FBXL14 – F-box/LRR-repeat protein 14, Homo sapiens

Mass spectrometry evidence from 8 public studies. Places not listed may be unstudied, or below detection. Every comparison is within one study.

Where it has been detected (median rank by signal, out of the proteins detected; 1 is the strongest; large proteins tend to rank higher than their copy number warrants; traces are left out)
  LS1034 cells; rank 3700 of 7900 (1 study)
  Flp-In T-REx 293 cells; rank 5000 of 8300 (1 study)
  HEK293 cells; rank 5900 of 9800 (2 studies, 4400 to 7300)

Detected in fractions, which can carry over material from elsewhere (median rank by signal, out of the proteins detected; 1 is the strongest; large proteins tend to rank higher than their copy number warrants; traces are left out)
  LS1034 cells, culture medium; rank 1100 of 5700 (1 study)

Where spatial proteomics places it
  nucleus (UniProt gives cytoplasm); NCI-H1568 cells, NCI-H2009 cells

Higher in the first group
  early-stage non-small cell lung cancer tumours; large cell neuroendocrine carcinoma vs adenocarcinoma: 1.5x (n=10)

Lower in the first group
  human HEK cells with inducible His-tagged AFG3L2; doxycycline-induced AFG3L2 E408Q vs uninduced (DMSO): 1.6x (n=5)
  human HEK cells with inducible His-tagged SPG7; doxycycline-induced SPG7 E409Q vs uninduced (DMSO): 2.5x (n=5)
  human induced pluripotent stem cells 201B7 vs human dermal fibroblasts HDF1388 in culture; iPSC 201B7 vs parental dermal fibroblasts: quantified only in Fibroblasts (n=3)
  human SW1222 colorectal cancer cells; acidic pH 6.4 vs pH 7.4, both in hypoxia: 1.7x (n=3)